Immunodepleted postmortem human blood proteins after basic reversed-phase peptide fractionation (1 to 357 of 1072)

In a death investigation in which snake envenomation was suspected, blood from the deceased was depleted of its most abundant plasma proteins by immunoaffinity, so that less abundant proteins could be detected. The proteins were digested with trypsin, and the peptides were separated by reversed-phase chromatography at high pH before mass spectrometry. Spectra were matched to both human and snake protein databases.

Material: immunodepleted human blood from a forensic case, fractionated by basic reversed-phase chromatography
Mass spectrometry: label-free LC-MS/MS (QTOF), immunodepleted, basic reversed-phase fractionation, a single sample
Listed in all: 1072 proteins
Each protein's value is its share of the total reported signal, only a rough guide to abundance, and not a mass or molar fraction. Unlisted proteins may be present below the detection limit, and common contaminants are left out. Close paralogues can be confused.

Hemoglobin subunit alpha (HBA1): 18%; Hemoglobin subunit beta (HBB): 17%; Carbonic anhydrase 1 (CA1): 4.7%; Alpha-1-antichymotrypsin (SERPINA3): 2.9%; Carbonic anhydrase 2 (CA2): 2.5%; Catalase (CAT): 2.2%; Peroxiredoxin-2 (PRDX2): 2.2%; Ceruloplasmin (CP): 1.7%; Hemoglobin subunit gamma-1 (HBG1): 1.6%; Flavin reductase (NADPH) (BLVRB): 1.5%; Complement C3 (C3): 1.5%.
Inter-alpha-trypsin inhibitor heavy chain H2 (ITIH2): 1.2%; Inter-alpha-trypsin inhibitor heavy chain H4 (ITIH4): 0.98%; Inter-alpha-trypsin inhibitor heavy chain H1 (ITIH1): 0.96%; Complement factor B (CFB): 0.95%; Alpha-1B-glycoprotein (A1BG): 0.82%; Phosphatidylethanolamine-binding protein 1 (PEBP1): 0.81%; Plasma protease C1 inhibitor (SERPING1): 0.76%; Hemoglobin subunit delta (HBD): 0.75%; Apolipoprotein B-100 (APOB): 0.72%; Apolipoprotein A-IV (APOA4): 0.71%; Carbonic anhydrase 3 (CA3): 0.71%.
Purine nucleoside phosphorylase (PNP): 0.69%; Triosephosphate isomerase (TPI1): 0.65%; Peroxiredoxin-6 (PRDX6): 0.64%; Fructose-bisphosphate aldolase A (ALDOA): 0.63%; Bisphosphoglycerate mutase (BPGM): 0.62%; Peptidyl-prolyl cis-trans isomerase A (PPIA): 0.58%; Leucine-rich alpha-2-glycoprotein (LRG1): 0.56%; Lumican (LUM): 0.51%; Fatty acid-binding protein, liver (FABP1): 0.51%; Complement C4-B (C4B): 0.49%; Heat shock cognate 71 kDa protein (HSPA8): 0.48%.
Rab GDP dissociation inhibitor beta (GDI2): 0.48%; Phosphoglycerate kinase 1 (PGK1): 0.45%; Gelsolin (GSN): 0.44%; Complement component C9 (C9): 0.43%; Alpha-enolase (ENO1): 0.43%; Creatine kinase M-type (CKM): 0.43%; Methanethiol oxidase (SELENBP1): 0.42%; Fibrinogen beta chain (FGB): 0.38%; Adenylate kinase isoenzyme 1 (AK1): 0.37%; Angiotensinogen (AGT): 0.36%; Parkinson disease protein 7 (PARK7): 0.36%.
Prothrombin (F2): 0.36%; Proteasome subunit alpha type-7 (PSMA7): 0.35%; Inter-alpha-trypsin inhibitor heavy chain H3 (ITIH3): 0.35%; 14-3-3 protein epsilon (YWHAE): 0.34%; Fatty acid-binding protein, adipocyte (FABP4): 0.33%; Apolipoprotein E (APOE): 0.32%; L-lactate dehydrogenase B chain (LDHB): 0.3%; Fibrinogen gamma chain (FGG): 0.28%; P08107: 0.28%; Alpha-2-HS-glycoprotein (AHSG): 0.28%; Fructose-bisphosphate aldolase B (ALDOB): 0.25%.
Complement component C6 (C6): 0.23%; Glucose-6-phosphate isomerase (GPI): 0.23%; Transitional endoplasmic reticulum ATPase (VCP): 0.23%; Glyceraldehyde-3-phosphate dehydrogenase (GAPDH): 0.23%; Vitamin D-binding protein (GC): 0.22%; Nucleoside diphosphate kinase B (NME2/NME1): 0.22%; Delta-aminolevulinic acid dehydratase (ALAD): 0.22%; Glutathione S-transferase A1 (GSTA1/GSTA2/GSTA3): 0.21%; Transgelin-2 (TAGLN2): 0.2%; Glutathione S-transferase omega-1 (GSTO1): 0.2%; Malate dehydrogenase, cytoplasmic (MDH1): 0.2%.
Tubulin-specific chaperone A (TBCA): 0.2%; Profilin-1 (PFN1): 0.2%; Proteasome subunit alpha type-4 (PSMA4): 0.19%; 6-phosphogluconate dehydrogenase, decarboxylating (PGD): 0.19%; Complement C5 (C5): 0.18%; Myomegalin (PDE4DIP): 0.18%; Superoxide dismutase [Cu-Zn] (SOD1): 0.18%; Thyroxine-binding globulin (SERPINA7): 0.17%; 14-3-3 protein zeta/delta (YWHAZ): 0.17%; Retinol-binding protein 1 (RBP1): 0.17%; Hemoglobin subunit gamma-2 (HBG2): 0.17%.
Transaldolase (TALDO1): 0.16%; Myoglobin (MB): 0.15%; Glutamate--cysteine ligase catalytic subunit (GCLC): 0.15%; Complement C1r subcomponent (C1R): 0.15%; Alpha-hemoglobin-stabilizing protein (AHSP): 0.14%; Antithrombin-III (SERPINC1): 0.14%; Phosphoglycerate mutase 1 (PGAM1): 0.14%; Biliverdin reductase A (BLVRA): 0.13%; Kininogen-1 (KNG1): 0.13%; Apolipoprotein A-II (APOA2): 0.13%; Fatty acid-binding protein, heart (FABP3): 0.13%.
Transketolase (TKT): 0.13%; Porphobilinogen deaminase (HMBS): 0.13%; Tropomyosin alpha-3 chain (TPM3): 0.12%; D-dopachrome decarboxylase (DDT/DDTL): 0.12%; Thrombospondin-1 (THBS1): 0.12%; Aldo-keto reductase family 1 member A1 (AKR1A1): 0.12%; Protein S100-A4 (S100A4): 0.12%; Aldehyde dehydrogenase 1A1 (ALDH1A1): 0.12%; Proteasome subunit alpha type-5 (PSMA5): 0.12%; Arginase-1 (ARG1): 0.11%; Lactoylglutathione lyase (GLO1): 0.11%.
Proteasome activator complex subunit 1 (PSME1): 0.11%; Proteasome subunit alpha type-1 (PSMA1): 0.11%; Proteasome subunit alpha type-2 (PSMA2): 0.1%; Sex hormone-binding globulin (SHBG): 0.099%; Clusterin (CLU): 0.096%; Nucleosome assembly protein 1-like 4 (NAP1L4): 0.095%; Glutamate--cysteine ligase regulatory subunit (GCLM): 0.093%; Beta-enolase (ENO3): 0.091%; Filamin-A (FLNA): 0.091%; Plastin-2 (LCP1): 0.091%; Proteasome subunit beta type-1 (PSMB1): 0.091%.
Fascin (FSCN1): 0.09%; Protein-L-isoaspartate(D-aspartate) O-methyltransferase (PCMT1): 0.089%; Glyoxalase domain-containing protein 4 (GLOD4): 0.089%; Proteasome activator complex subunit 2 (PSME2): 0.088%; Fructose-1,6-bisphosphatase 1 (FBP1): 0.087%; Proteasome subunit beta type-4 (PSMB4): 0.087%; Proteasome subunit alpha type-3 (PSMA3): 0.085%; Eukaryotic translation initiation factor 5A-1 (EIF5A): 0.084%; Complement C2 (C2): 0.084%; 14-3-3 protein beta/alpha (YWHAB): 0.084%; Aspartate aminotransferase, cytoplasmic (GOT1): 0.083%.
Complement C1s subcomponent (C1S): 0.082%; Basement membrane-specific heparan sulfate proteoglycan core protein (HSPG2): 0.079%; Ubiquitin-conjugating enzyme E2 L3 (UBE2L3): 0.079%; Creatine kinase B-type (CKB): 0.075%; Calpastatin (CAST): 0.074%; Leukocyte elastase inhibitor (SERPINB1): 0.074%; Obg-like ATPase 1 (OLA1): 0.073%; Heat shock 70 kDa protein 4 (HSPA4): 0.072%; Collagen alpha-3(VI) chain (COL6A3): 0.072%; Pigment epithelium-derived factor (SERPINF1): 0.072%; Complement component C8 beta chain (C8B): 0.071%.
Acyl-CoA-binding protein (DBI): 0.069%; Alpha-synuclein (SNCA): 0.069%; Hsc70-interacting protein (ST13/ST13P5): 0.068%; Glutamine synthetase (GLUL): 0.068%; Uroporphyrinogen decarboxylase (UROD): 0.067%; Moesin (MSN): 0.067%; Adenylyl cyclase-associated protein 1 (CAP1): 0.066%; Peroxiredoxin-1 (PRDX1): 0.065%; Ubiquitin carboxyl-terminal hydrolase 14 (USP14): 0.065%; Coagulation factor V (F5): 0.063%; Hypoxanthine-guanine phosphoribosyltransferase (HPRT1): 0.063%.
F-actin-capping protein subunit alpha-1 (CAPZA1): 0.062%; Complement factor I (CFI): 0.06%; Talin-1 (TLN1): 0.06%; Proliferation-associated protein 2G4 (PA2G4): 0.06%; Ubiquitin-conjugating enzyme E2 variant 2 (UBE2V2): 0.059%; Corticosteroid-binding globulin (SERPINA6): 0.058%; Leukotriene A-4 hydrolase (LTA4H): 0.057%; L-lactate dehydrogenase A chain (LDHA): 0.057%; 3-hydroxyanthranilate 3,4-dioxygenase (HAAO): 0.054%; Carbonyl reductase [NADPH] 1 (CBR1): 0.054%; Protein S100-A9 (S100A9): 0.054%.
Glucosamine-6-phosphate deaminase 1 (GNPDA1): 0.053%; Endoplasmic reticulum chaperone BiP (HSPA5): 0.053%; Complement component C7 (C7): 0.053%; Proteasome subunit alpha type-6 (PSMA6): 0.053%; Cytosol aminopeptidase (LAP3): 0.053%; S-formylglutathione hydrolase (ESD): 0.052%; Ficolin-3 (FCN3): 0.052%; Phosphatidylinositol 5-phosphate 4-kinase type-2 alpha (PIP4K2A): 0.052%; Myeloid cell nuclear differentiation antigen (MNDA): 0.051%; Platelet basic protein (PPBP): 0.051%; 4-hydroxyphenylpyruvate dioxygenase (HPD): 0.051%.
Hydroxyacylglutathione hydrolase, mitochondrial (HAGH): 0.051%; Actin, alpha skeletal muscle (ACTA1): 0.051%; Peptidyl-prolyl cis-trans isomerase B (PPIB): 0.05%; F-actin-capping protein subunit beta (CAPZB): 0.05%; von Willebrand factor (VWF): 0.049%; Annexin A1 (ANXA1): 0.048%; Monocyte differentiation antigen CD14 (CD14): 0.048%; Glutathione S-transferase P (GSTP1): 0.047%; Heat shock protein HSP 90-alpha (HSP90AA1): 0.047%; Reticulocalbin-1 (RCN1): 0.046%; Hemoglobin subunit theta-1 (HBQ1): 0.046%.
Fibrinogen alpha chain (FGA): 0.045%; Betaine--homocysteine S-methyltransferase 1 (BHMT): 0.045%; Alpha-2-antiplasmin (SERPINF2): 0.044%; SH3 domain-binding glutamic acid-rich-like protein 3 (SH3BGRL3): 0.044%; Tetranectin (CLEC3B): 0.044%; Heme-binding protein 1 (HEBP1): 0.043%; Dihydropteridine reductase (QDPR): 0.042%; Spectrin alpha chain, erythrocytic 1 (SPTA1): 0.042%; Histone H2B type 3-B (H2BC26/H2BC21/H2BC3/…): 0.041%; Histone H4 (H4C1): 0.041%; Fibronectin (FN1): 0.04%.
Proteasome subunit beta type-2 (PSMB2): 0.04%; Macrophage migration inhibitory factor (MIF): 0.04%; Protein disulfide-isomerase A3 (PDIA3): 0.04%; 14 kDa phosphohistidine phosphatase (PHPT1): 0.04%; Biotinidase (BTD): 0.04%; Complement component C8 alpha chain (C8A): 0.038%; Tenascin-X (TNXB): 0.038%; Latexin (LXN): 0.037%; Regulator of G-protein signaling 10 (RGS10): 0.037%; Aldo-keto reductase family 1 member C1 (AKR1C1): 0.037%; Peptidyl-prolyl cis-trans isomerase FKBP3 (FKBP3): 0.036%.
Transport and Golgi organization protein 2 homolog (TANGO2): 0.036%; Serum amyloid A-4 protein (SAA4): 0.036%; N(G),N(G)-dimethylarginine dimethylaminohydrolase 1 (DDAH1): 0.036%; 14-3-3 protein eta (YWHAH): 0.036%; Fatty acid-binding protein 5 (FABP5): 0.035%; Glyoxylate reductase/hydroxypyruvate reductase (GRHPR): 0.035%; Phosphopentomutase (PGM2): 0.035%; Protein DDI1 homolog 2 (DDI2): 0.035%; DNA damage-binding protein 1 (DDB1): 0.034%; Aldehyde oxidase (AOX1): 0.034%; Ubiquitin-like modifier-activating enzyme 1 (UBA1): 0.034%.
Hepatoma-derived growth factor (HDGF): 0.034%; Bleomycin hydrolase (BLMH): 0.033%; Coactosin-like protein (COTL1): 0.033%; Vinculin (VCL): 0.033%; Plasminogen (PLG): 0.033%; Aminoacylase-1 (ACY1): 0.033%; Ubiquitin-ribosomal protein eL40 fusion protein (P68205): 0.033%; Heme-binding protein 2 (HEBP2): 0.032%; Adenosylhomocysteinase (AHCY): 0.032%; All-trans-retinol dehydrogenase [NAD(+)] ADH1B (ADH1B): 0.032%; Alpha-1-acid glycoprotein 1 (ORM1): 0.032%.
GDP-L-fucose synthase (GFUS): 0.032%; Cold-inducible RNA-binding protein (CIRBP): 0.031%; Thioredoxin (TXN): 0.031%; Pyridoxine-5'-phosphate oxidase (PNPO): 0.031%; Ubiquitin carboxyl-terminal hydrolase isozyme L3 (UCHL3): 0.03%; Alpha-actinin-1 (ACTN1): 0.03%; Puromycin-sensitive aminopeptidase (NPEPPS): 0.03%; Receptor-type tyrosine-protein phosphatase kappa (PTPRK): 0.03%; Vimentin (VIM): 0.029%; Cofilin-1 (CFL1): 0.029%; Acidic leucine-rich nuclear phosphoprotein 32 family member B (ANP32B): 0.029%.
Histone H2A type 1-J (H2AC14/H2AC12/H2AJ/…): 0.029%; Myeloperoxidase (MPO): 0.029%; Stress-induced-phosphoprotein 1 (STIP1): 0.029%; Gamma-enolase (ENO2): 0.029%; Calreticulin (CALR): 0.029%; Vitamin K-dependent protein S (PROS1): 0.029%; Platelet-activating factor acetylhydrolase IB subunit alpha2 (PAFAH1B2): 0.028%; N-acetylmuramoyl-L-alanine amidase (PGLYRP2): 0.028%; 6-phosphogluconolactonase (PGLS): 0.028%; Prostaglandin reductase 1 (PTGR1): 0.028%; Enolase-phosphatase E1 (ENOPH1): 0.028%.
Protein phosphatase 1 regulatory subunit 7 (PPP1R7): 0.027%; Gamma-glutamylcyclotransferase (GGCT): 0.027%; Vasorin (VASN): 0.027%; Alpha-2-macroglobulin (A2M): 0.027%; Heterogeneous nuclear ribonucleoproteins A2/B1 (HNRNPA2B1): 0.026%; Nucleosome assembly protein 1-like 1 (NAP1L1): 0.026%; Low molecular weight phosphotyrosine protein phosphatase (ACP1): 0.026%; Translin (TSN): 0.026%; Copper chaperone for superoxide dismutase (CCS): 0.026%; Collagen alpha-1(XVIII) chain (COL18A1): 0.026%; Nicotinate phosphoribosyltransferase (NAPRT): 0.025%.
Rab GDP dissociation inhibitor alpha (GDI1): 0.025%; Extracellular matrix protein 1 (ECM1): 0.025%; Phosphatidylinositol transfer protein alpha isoform (PITPNA): 0.025%; Quinone oxidoreductase (CRYZ): 0.024%; Glutaredoxin-3 (GLRX3): 0.024%; Myosin-9 (MYH9): 0.024%; Coagulation factor XI (F11): 0.024%; Pyridoxal phosphate homeostasis protein (PLPBP): 0.023%; Argininosuccinate synthase (ASS1): 0.023%; Malate dehydrogenase, mitochondrial (MDH2): 0.023%; Proteasome subunit beta type-5 (PSMB5): 0.023%.
Triokinase/FMN cyclase (TKFC): 0.023%; Receptor-type tyrosine-protein phosphatase F (PTPRF): 0.023%; Elongation factor 2 (EEF2): 0.023%; DCN1-like protein 1 (DCUN1D1): 0.023%; Collagen alpha-1(XIV) chain (COL14A1): 0.023%; Phosphoglycerate mutase 2 (PGAM2): 0.022%; Peptidyl-prolyl cis-trans isomerase FKBP1A (FKBP1A): 0.022%; Eukaryotic translation initiation factor 5 (EIF5): 0.022%; Perilipin-3 (PLIN3): 0.022%; Annexin A3 (ANXA3): 0.022%; Bifunctional purine biosynthesis protein ATIC (ATIC): 0.022%.
Adenylate kinase 2, mitochondrial (AK2): 0.022%; Ubiquitin thioesterase OTUB1 (OTUB1): 0.021%; CYFIP-related Rac1 interactor B (CYRIB): 0.021%; Calponin-2 (CNN2): 0.021%; Protein S100-A8 (S100A8): 0.021%; Tropomyosin alpha-4 chain (TPM4): 0.021%; Vitronectin (VTN): 0.021%; Putative protein-lysine deacylase ABHD14B (ABHD14B): 0.021%; Kallistatin (SERPINA4): 0.021%; Peroxiredoxin-5, mitochondrial (PRDX5): 0.021%; Ubiquitin-conjugating enzyme E2 variant 1 (UBE2V1): 0.02%.
High mobility group protein B1 (HMGB1): 0.02%; Alcohol dehydrogenase class-3 (ADH5): 0.02%; Retinol-binding protein 4 (RBP4): 0.02%; Lipopolysaccharide-binding protein (LBP): 0.02%; Basal cell adhesion molecule (BCAM): 0.02%; Eukaryotic initiation factor 4A-II (EIF4A2): 0.02%; Peptidyl-prolyl cis-trans isomerase-like 3 (PPIL3): 0.02%; Macrophage-capping protein (CAPG): 0.02%; Annexin A6 (ANXA6): 0.019%; Nidogen-1 (NID1): 0.019%; Periostin (POSTN): 0.019%.
Protein disulfide-isomerase A4 (PDIA4): 0.019%; Maleylacetoacetate isomerase (GSTZ1): 0.019%; NIF3-like protein 1 (NIF3L1): 0.019%; Calpain-1 catalytic subunit (CAPN1): 0.019%; F-box only protein 7 (FBXO7): 0.019%; Cadherin-5 (CDH5): 0.019%; 5-hydroxymethyl-dUMP N-hydrolase (DNPH1): 0.019%; NAD(P)H-hydrate epimerase (NAXE): 0.018%; Liver carboxylesterase 1 (CES1): 0.018%; Phosphatidylinositol transfer protein beta isoform (PITPNB): 0.018%; NSFL1 cofactor p47 (NSFL1C): 0.018%.
Tropomyosin alpha-1 chain (TPM1): 0.018%; Tryptophan--tRNA ligase, cytoplasmic (WARS1): 0.018%; Pyruvate kinase PKM (PKM): 0.018%; Band 3 anion transport protein (SLC4A1): 0.018%; Serine/threonine-protein phosphatase 5 (PPP5C): 0.017%; Collagen alpha-1(III) chain (COL3A1): 0.017%; Adenylosuccinate lyase (ADSL): 0.017%; Pleckstrin (PLEK): 0.017%; Platelet-activating factor acetylhydrolase IB subunit beta (PAFAH1B1): 0.017%; Osteoclast-stimulating factor 1 (OSTF1): 0.017%; Filamin-B (FLNB): 0.017%.
Ubiquitin thioesterase OTU1 (YOD1): 0.017%; Chloride intracellular channel protein 1 (CLIC1): 0.017%; Complement component C8 gamma chain (C8G): 0.016%; Cullin-associated NEDD8-dissociated protein 1 (CAND1): 0.016%; 3-mercaptopyruvate sulfurtransferase (MPST): 0.016%; Protein S100-A12 (S100A12): 0.016%; Myotrophin (MTPN): 0.016%; Ankyrin-1 (ANK1): 0.016%; Matrix metalloproteinase-9 (MMP9): 0.016%; 55 kDa erythrocyte membrane protein (MPP1): 0.016%; Apolipoprotein A-I (APOA1): 0.016%.
S-methyl-5'-thioadenosine phosphorylase (MTAP): 0.016%; Hemoglobin subunit zeta (HBZ): 0.015%; Protein Z-dependent protease inhibitor (SERPINA10): 0.015%; Ubiquitin carboxyl-terminal hydrolase isozyme L1 (UCHL1): 0.015%; Peptidyl-prolyl cis-trans isomerase FKBP4 (FKBP4): 0.015%; Ras suppressor protein 1 (RSU1): 0.015%; Malignant T-cell-amplified sequence 1 (MCTS1): 0.015%; Thioredoxin-like protein 1 (TXNL1): 0.015%; Protein 4.1 (EPB41): 0.015%; Annexin A4 (ANXA4): 0.015%; Receptor-type tyrosine-protein phosphatase gamma (PTPRG): 0.015%.
2-iminobutanoate/2-iminopropanoate deaminase (RIDA): 0.015%; Dopamine beta-hydroxylase (DBH): 0.015%; Nucleolin (NCL): 0.015%; Isocitrate dehydrogenase [NADP] cytoplasmic (IDH1): 0.015%; Thymidine phosphorylase (TYMP): 0.015%; UTP--glucose-1-phosphate uridylyltransferase (UGP2): 0.015%; Vascular cell adhesion protein 1 (VCAM1): 0.015%; Advanced glycosylation end product-specific receptor (AGER): 0.014%; Chronophin (PDXP): 0.014%; Septin-6 (SEPTIN6): 0.014%; Dematin (DMTN): 0.014%.
Protein disulfide-isomerase (P4HB): 0.014%; Guanylate kinase (GUK1): 0.014%; Acylamino-acid-releasing enzyme (APEH): 0.014%; Guanosine-3',5'-bis(diphosphate) 3'-pyrophosphohydrolase MESH1 (HDDC3): 0.014%; Complement C1r subcomponent-like protein (C1RL): 0.014%.

Red cell proteins dominate: hemoglobin chains, carbonic anhydrases 1 and 2, peroxiredoxin-2, catalase and bisphosphoglycerate mutase, which is specific to erythrocytes. Tissue proteins such as muscle creatine kinase, carbonic anhydrase 3, liver and adipocyte fatty acid-binding proteins also appear at modest levels. In postmortem blood, these are plausibly leakage from surrounding tissues.